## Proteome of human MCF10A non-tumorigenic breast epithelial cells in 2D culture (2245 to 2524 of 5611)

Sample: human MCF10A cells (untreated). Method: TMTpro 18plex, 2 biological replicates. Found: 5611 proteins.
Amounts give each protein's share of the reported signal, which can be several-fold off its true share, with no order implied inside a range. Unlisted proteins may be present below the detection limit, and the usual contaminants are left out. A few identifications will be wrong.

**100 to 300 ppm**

| gene | protein name |
| --- | --- |
| AAMP | Angio-associated migratory cell protein |
| ABCB7 | Iron-sulfur clusters transporter ABCB7, mitochondrial |
| ABCF3 | ATP-binding cassette sub-family F member 3 |
| ABHD10 | Palmitoyl-protein thioesterase ABHD10, mitochondrial |
| ADI1 | Acireductone dioxygenase |
| ADIRF | Adipogenesis regulatory factor |
| ALCAM | CD166 antigen |
| AMPD2 | AMP deaminase 2 |
| ANAPC7 | Anaphase-promoting complex subunit 7 |
| ARF3 | ADP-ribosylation factor 3 |
| ARHGAP10 | Rho GTPase-activating protein 10 |
| ARID1A | AT-rich interactive domain-containing protein 1A |
| ASH2L | Set1/Ash2 histone methyltransferase complex subunit ASH2 |
| ASL | Argininosuccinate lyase |
| ATP5MF | ATP synthase F(0) complex subunit f, mitochondrial |
| ATP6AP1 | V-type proton ATPase subunit S1 |
| ATR | Serine/threonine-protein kinase ATR |
| BANF1 | Barrier-to-autointegration factor |
| BCS1L | Mitochondrial chaperone BCS1 |
| BDH1 | D-beta-hydroxybutyrate dehydrogenase, mitochondrial |
| BRD2 | Bromodomain-containing protein 2 |
| BUD31 | Protein BUD31 homolog |
| CAMSAP2 | Calmodulin-regulated spectrin-associated protein 2 |
| CASP1 | Caspase-1 |
| CBR3 | Carbonyl reductase [NADPH] 3 |
| CCDC43 | Coiled-coil domain-containing protein 43 |
| CCNB1 | G2/mitotic-specific cyclin-B1 |
| CDC123 | Translation initiation factor eIF2 assembly protein |
| CDC40 | Pre-mRNA-processing factor 17 |
| CDK6 | Cyclin-dependent kinase 6 |
| CDK7 | Cyclin-dependent kinase 7 |
| CEPT1 | Choline/ethanolaminephosphotransferase 1 |
| CERT1 | Ceramide transfer protein |
| CHID1 | Chitinase domain-containing protein 1 |
| CHP1 | Calcineurin B homologous protein 1 |
| CHTF18 | Chromosome transmission fidelity protein 18 homolog |
| CISD2 | CDGSH iron-sulfur domain-containing protein 2 |
| CIT | Citron Rho-interacting kinase |
| COBLL1 | Cordon-bleu protein-like 1 |
| COIL | Coilin |
| COMMD3 | COMM domain-containing protein 3 |
| COMMD7 | COMM domain-containing protein 7 |
| COX6C | Cytochrome c oxidase subunit 6C |
| CPOX | Oxygen-dependent coproporphyrinogen-III oxidase, mitochondrial |
| CRK | Adapter molecule crk |
| CSNK2B | Casein kinase II subunit beta |
| CSTB | Cystatin-B |
| CTCF | Transcriptional repressor CTCF |
| CTDSPL2 | CTD small phosphatase-like protein 2 |
| CYC1 | Cytochrome c1, heme protein, mitochondrial |
| DBT | Lipoamide acyltransferase component of branched-chain alpha-keto acid dehydrogenase complex, mitochondrial |
| DCTN3 | Dynactin subunit 3 |
| DDI2 | Protein DDI1 homolog 2 |
| DDX28 | Probable ATP-dependent RNA helicase DDX28 |
| DHODH | Dihydroorotate dehydrogenase (quinone), mitochondrial |
| DHRS1 | Dehydrogenase/reductase SDR family member 1 |
| DHRS7 | Dehydrogenase/reductase SDR family member 7 |
| DHTKD1 | 2-oxoadipate dehydrogenase complex component E1 |
| DHX35 | Probable ATP-dependent RNA helicase DHX35 |
| DOCK9 | Dedicator of cytokinesis protein 9 |
| DTD1 | D-aminoacyl-tRNA deacylase 1 |
| DUS3L | tRNA-dihydrouridine(47) synthase [NAD(P)(+)]-like |
| DYNC2H1 | Cytoplasmic dynein 2 heavy chain 1 |
| ECT2 | Protein ECT2 |
| EEFSEC | Selenocysteine-specific elongation factor |
| EIF3G | Eukaryotic translation initiation factor 3 subunit G |
| EIF4E | Eukaryotic translation initiation factor 4E |
| EIF4G3 | Eukaryotic translation initiation factor 4 gamma 3 |
| EIF4H | Eukaryotic translation initiation factor 4H |
| ELOC | Elongin-C |
| EML4 | Echinoderm microtubule-associated protein-like 4 |
| FAM114A1 | Protein NOXP20 |
| FAM114A2 | Protein FAM114A2 |
| FAM162A | Protein FAM162A |
| FAM83A | Protein FAM83A |
| FANCD2 | Fanconi anemia group D2 protein |
| FUBP3 | Far upstream element-binding protein 3 |
| FUCA2 | Plasma alpha-L-fucosidase |
| GATAD2A | Transcriptional repressor p66-alpha |
| GATB | Glutamyl-tRNA(Gln) amidotransferase subunit B, mitochondrial |
| GDI1 | Rab GDP dissociation inhibitor alpha |
| GHITM | Growth hormone-inducible transmembrane protein |
| GLA | Alpha-galactosidase A |
| GMPPB | Mannose-1-phosphate guanylyltransferase catalytic subunit beta |
| GNA15 | Guanine nucleotide-binding protein subunit alpha-15 |
| GNE | Bifunctional UDP-N-acetylglucosamine 2-epimerase/N-acetylmannosamine kinase |
| GNPNAT1 | Glucosamine 6-phosphate N-acetyltransferase |
| GPATCH4 | G patch domain-containing protein 4 |
| GPKOW | G-patch domain and KOW motifs-containing protein |
| GPRC5A | Retinoic acid-induced protein 3 |
| H2AC21 | Histone H2A type 2-B |
| HACL1 | 2-hydroxyacyl-CoA lyase 1 |
| HARS2 | Histidine--tRNA ligase, mitochondrial |
| HDAC1 | Histone deacetylase 1 |
| HDAC6 | Protein deacetylase HDAC6 |
| HDGFL2 | Hepatoma-derived growth factor-related protein 2 |
| HELZ | Probable helicase with zinc finger domain |
| HIBADH | 3-hydroxyisobutyrate dehydrogenase, mitochondrial |
| HIP1 | Huntingtin-interacting protein 1 |
| HMGB3 | High mobility group protein B3 |
| IDH3G | Isocitrate dehydrogenase [NAD] subunit gamma, mitochondrial |
| IFI35 | Interferon-induced 35 kDa protein |
| IMPA1 | Inositol monophosphatase 1 |
| INPP4B | Inositol polyphosphate 4-phosphatase type II |
| INTS9 | Integrator complex subunit 9 |
| ISOC1 | Isochorismatase domain-containing protein 1 |
| KCTD12 | BTB/POZ domain-containing protein KCTD12 |
| KDM5C | Lysine-specific demethylase 5C |
| KDSR | 3-ketodihydrosphingosine reductase |
| KIF23 | Kinesin-like protein KIF23 |
| KIF2A | Kinesin-like protein KIF2A |
| LARP7 | La-related protein 7 |
| LIG1 | DNA ligase 1 |
| LLGL2 | LLGL scribble cell polarity complex component 2 |
| LRRC57 | Leucine-rich repeat-containing protein 57 |
| LUC7L | Putative RNA-binding protein Luc7-like 1 |
| MAGED2 | Melanoma-associated antigen D2 |
| MAIP1 | m-AAA protease-interacting protein 1, mitochondrial |
| MAP1S | Microtubule-associated protein 1S |
| MAP2K4 | Dual specificity mitogen-activated protein kinase kinase 4 |
| MAP7 | Ensconsin |
| MAPK1 | Mitogen-activated protein kinase 1 |
| MBD2 | Methyl-CpG-binding domain protein 2 |
| MCU | Calcium uniporter protein, mitochondrial |
| MISP | Mitotic interactor and substrate of PLK1 |
| MORC3 | MORC family CW-type zinc finger protein 3 |
| MOV10 | Helicase MOV-10 |
| MPC2 | Mitochondrial pyruvate carrier 2 |
| MPI | Mannose-6-phosphate isomerase |
| MRPL17 | Large ribosomal subunit protein bL17m |
| MRPL22 | Large ribosomal subunit protein uL22m |
| MRPL45 | Large ribosomal subunit protein mL45 |
| MRPL47 | Large ribosomal subunit protein uL29m |
| MRPS15 | Small ribosomal subunit protein uS15m |
| MRPS17 | Small ribosomal subunit protein uS17m |
| MRPS18C | Small ribosomal subunit protein bS18m |
| MRPS35 | Small ribosomal subunit protein mS35 |
| MRPS9 | Small ribosomal subunit protein uS9m |
| MT1X | Metallothionein-1X |
| MTMR9 | Myotubularin-related protein 9 |
| MUC1 | Mucin-1 |
| MYDGF | Myeloid-derived growth factor |
| MYG1 | MYG1 exonuclease |
| NADK2 | NAD kinase 2, mitochondrial |
| NAV2 | Neuron navigator 2 |
| NBEAL2 | Neurobeachin-like protein 2 |
| NCOA5 | Nuclear receptor coactivator 5 |
| NDUFS7 | NADH dehydrogenase [ubiquinone] iron-sulfur protein 7, mitochondrial |
| NEDD4L | E3 ubiquitin-protein ligase NEDD4-like |
| NENF | Neudesin |
| NFKB2 | Nuclear factor NF-kappa-B p100 subunit |
| NHSL3 | NHS-like protein 3 |
| NIF3L1 | NIF3-like protein 1 |
| NLRX1 | NLR family member X1 |
| NRBP1 | Nuclear receptor-binding protein |
| NSA2 | Ribosome biogenesis protein NSA2 homolog |
| NSUN5 | 28S rRNA (cytosine-C(5))-methyltransferase |
| NT5DC1 | 5'-nucleotidase domain-containing protein 1 |
| NXF1 | Nuclear RNA export factor 1 |
| OSBPL9 | Oxysterol-binding protein-related protein 9 |
| OSTC | Oligosaccharyltransferase complex subunit OSTC |
| OXA1L | Mitochondrial inner membrane protein OXA1L |
| OXSM | 3-oxoacyl-[acyl-carrier-protein] synthase, mitochondrial |
| PANK3 | Pantothenate kinase 3 |
| PARD3 | Partitioning defective 3 homolog |
| PCNT | Pericentrin |
| PEX11B | Peroxisomal membrane protein 11B |
| PGLS | 6-phosphogluconolactonase |
| PGRMC2 | Membrane-associated progesterone receptor component 2 |
| PHF6 | PHD finger protein 6 |
| PHF8 | Histone lysine demethylase PHF8 |
| PI4K2A | Phosphatidylinositol 4-kinase type 2-alpha |
| PICK1 | PRKCA-binding protein |
| PIP5K1A | Phosphatidylinositol 4-phosphate 5-kinase type-1 alpha |
| PMS2 | Mismatch repair endonuclease PMS2 |
| POFUT1 | GDP-fucose protein O-fucosyltransferase 1 |
| POLDIP3 | Polymerase delta-interacting protein 3 |
| POLR1E | DNA-directed RNA polymerase I subunit RPA49 |
| POLR1G | DNA-directed RNA polymerase I subunit RPA34 |
| POLRMT | DNA-directed RNA polymerase, mitochondrial |
| POM121C | Nuclear envelope pore membrane protein POM 121C |
| PPP1R10 | Serine/threonine-protein phosphatase 1 regulatory subunit 10 |
| PPP1R18 | Phostensin |
| PPP2R5E | Serine/threonine-protein phosphatase 2A 56 kDa regulatory subunit epsilon isoform |
| PREX1 | Phosphatidylinositol 3,4,5-trisphosphate-dependent Rac exchanger 1 protein |
| PRIM1 | DNA primase small subunit |
| PSMD10 | 26S proteasome non-ATPase regulatory subunit 10 |
| PSMD8 | 26S proteasome non-ATPase regulatory subunit 8 |
| PTMA | Prothymosin alpha |
| PTPRE | Receptor-type tyrosine-protein phosphatase epsilon |
| PTRH2 | Peptidyl-tRNA hydrolase 2, mitochondrial |
| RAB1A | Ras-related protein Rab-1A |
| RAB34 | Ras-related protein Rab-34 |
| RAB5A | Ras-related protein Rab-5A |
| RARS2 | Probable arginine--tRNA ligase, mitochondrial |
| RBBP4 | Histone-binding protein RBBP4 |
| RBM4 | RNA-binding protein 4 |
| RELCH | RAB11-binding protein RELCH |
| RER1 | Protein RER1 |
| RFC3 | Replication factor C subunit 3 |
| RNF20 | E3 ubiquitin-protein ligase BRE1A |
| RNMT | mRNA cap guanine-N(7) methyltransferase |
| RP2 | Protein XRP2 |
| RPIA | Ribose-5-phosphate isomerase |
| RPRD1B | Regulation of nuclear pre-mRNA domain-containing protein 1B |
| RTCA | RNA 3'-terminal phosphate cyclase |
| RTF2 | Replication termination factor 2 |
| SACS | Sacsin |
| SAMD4B | Protein Smaug homolog 2 |
| SCARB2 | Lysosome membrane protein 2 |
| SH3GL1 | Endophilin-A2 |
| SLC25A20 | Mitochondrial carnitine/acylcarnitine carrier protein |
| SLC30A1 | Proton-coupled zinc antiporter SLC30A1 |
| SLC38A1 | Sodium-coupled neutral amino acid symporter 1 |
| SMARCE1 | SWI/SNF-related matrix-associated actin-dependent regulator of chromatin subfamily E member 1 |
| SMN1 | Survival motor neuron protein |
| SNRPA | U1 small nuclear ribonucleoprotein A |
| SNX27 | Sorting nexin-27 |
| SPATS2L | SPATS2-like protein |
| SPECC1L | Cytospin-A |
| SRP19 | Signal recognition particle 19 kDa protein |
| SRSF9 | Serine/arginine-rich splicing factor 9 |
| STAG1 | Cohesin subunit SA-1 |
| STAT6 | Signal transducer and activator of transcription 6 |
| STAU2 | Double-stranded RNA-binding protein Staufen homolog 2 |
| STK11IP | Serine/threonine-protein kinase 11-interacting protein |
| STXBP2 | Syntaxin-binding protein 2 |
| SUGT1 | Protein SGT1 homolog |
| SVIL | Supervillin |
| SYNE1 | Nesprin-1 |
| TAF10 | Transcription initiation factor TFIID subunit 10 |
| TANC2 | Protein TANC2 |
| TBC1D4 | TBC1 domain family member 4 |
| TDP1 | Tyrosyl-DNA phosphodiesterase 1 |
| THBS1 | Thrombospondin-1 |
| THOC5 | THO complex subunit 5 |
| TIMM13 | Mitochondrial import inner membrane translocase subunit Tim13 |
| TIMM8B | Mitochondrial import inner membrane translocase subunit Tim8 B |
| TIMMDC1 | Complex I assembly factor TIMMDC1, mitochondrial |
| TMBIM6 | Bax inhibitor 1 |
| TMEM87A | Transmembrane protein 87A |
| TMX4 | Thioredoxin-related transmembrane protein 4 |
| TP53 | Cellular tumor antigen p53 |
| TP53BP1 | TP53-binding protein 1 |
| TRAPPC6B | Trafficking protein particle complex subunit 6B |
| TRIM16 | Tripartite motif-containing protein 16 |
| TRIM24 | Transcription intermediary factor 1-alpha |
| TRIP6 | Thyroid receptor-interacting protein 6 |
| TRUB1 | Pseudouridylate synthase TRUB1 |
| TSFM | Elongation factor Ts, mitochondrial |
| TUT4 | Terminal uridylyltransferase 4 |
| TWF2 | Twinfilin-2 |
| TXNIP | Thioredoxin-interacting protein |
| UAP1L1 | UDP-N-acetylhexosamine pyrophosphorylase-like protein 1 |
| UBA5 | Ubiquitin-like modifier-activating enzyme 5 |
| UBE2K | Ubiquitin-conjugating enzyme E2 K |
| UBE2T | Ubiquitin-conjugating enzyme E2 T |
| UBFD1 | Ubiquitin domain-containing protein UBFD1 |
| USP36 | Ubiquitin carboxyl-terminal hydrolase 36 |
| USP48 | Ubiquitin carboxyl-terminal hydrolase 48 |
| VAC14 | Protein VAC14 homolog |
| VAT1 | Synaptic vesicle membrane protein VAT-1 homolog |
| VPS11 | Vacuolar protein sorting-associated protein 11 homolog |
| VPS16 | Vacuolar protein sorting-associated protein 16 homolog |
| VPS26A | Vacuolar protein sorting-associated protein 26A |
| VPS33B | Vacuolar protein sorting-associated protein 33B |
| VPS41 | Vacuolar protein sorting-associated protein 41 homolog |
| VRK2 | Serine/threonine-protein kinase VRK2 |
| VTA1 | Vacuolar protein sorting-associated protein VTA1 homolog |
| WDR18 | WD repeat-containing protein 18 |
| WDR5 | WD repeat-containing protein 5 |
| WDR74 | WD repeat-containing protein 74 |
| YAP1 | Transcriptional coactivator YAP1 |
| YWHAH | 14-3-3 protein eta |
| ZC3HC1 | Zinc finger C3HC-type protein 1 |
| ZER1 | Protein zer-1 homolog |
| ZFC3H1 | Zinc finger C3H1 domain-containing protein |
| ZMYND8 | MYND-type zinc finger-containing chromatin reader ZMYND8 |
| ZNF598 | E3 ubiquitin-protein ligase ZNF598 |
| ZNF800 | Zinc finger protein 800 |